== C08F8.2 ATP-dependent RNA helicase SUV3 homolog, mitochondrial in Caenorhabditis elegans ==

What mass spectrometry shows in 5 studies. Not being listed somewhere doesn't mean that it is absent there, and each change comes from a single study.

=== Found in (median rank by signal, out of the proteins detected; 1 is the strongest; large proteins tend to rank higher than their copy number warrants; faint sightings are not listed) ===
- whole organism [no. 2900 of 5300 (1 study)]
- L4 larva [no. 3300 of 6000 (1 study)]
- young adult [no. 3000 of 4900 (1 study)]
- whole animal [no. 4000 of 6000 (1 study)]

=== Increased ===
- whole adult C. elegans worms; day 5 vs day 1 of adulthood, wild type: 3.4x (n=4)
- whole adult C. elegans worms; day 15 vs day 1 of adulthood, wild type: 5.2x (n=4)